Caspase 7 (CASP7), Sus scrofa [A0A286ZKY7]

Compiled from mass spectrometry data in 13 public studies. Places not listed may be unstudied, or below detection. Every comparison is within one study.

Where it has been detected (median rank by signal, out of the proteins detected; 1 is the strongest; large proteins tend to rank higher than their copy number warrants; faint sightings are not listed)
• lung: #1500 of 6100 (1 study)
• lung: #1600 of 4600 (1 study)
• jejunum: #900 of 1300 (1 study)
• endometrium: #1800 of 5100 (1 study)
• stomach pylorus: #1400 of 3000 (1 study)
• lung upper lobe: #1400 of 2900 (1 study)
• proximal colon: #1600 of 3500 (1 study)
• liver: #2000 of 5600 (1 study)
• distal colon: #1600 of 3200 (1 study)
• lung lower lobe: #1600 of 3200 (1 study)
• jejunum: #1700 of 3500 (1 study)
• pancreas: #2500 of 6500 (2 studies, 2200 to 2700)
• duodenum: #2000 of 3500 (1 study)
• cecum: #2300 of 3500 (1 study)
• pancreatic ductal organoids: #3900 of 8300 (1 study)
• anterior pituitary cells: #3800 of 6400 (1 study)
• longissimus dorsi muscle: #3400 of 5100 (1 study)

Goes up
• Duchenne muscular dystrophy model (DMD exon 52 deletion) vs wild type — skeletal muscle (tibialis cranialis) of 3.5-month-old pigs — 1.8× (n=3)

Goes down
• 6 months vs 0 months old, large-body Lijiang pigs — longissimus dorsi muscle of large-body Lijiang pigs — 1.9× (n=3)

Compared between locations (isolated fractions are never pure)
• jejunum vs proximal colon — gastrointestinal mucus of adult pig — 1.5× higher (n=3)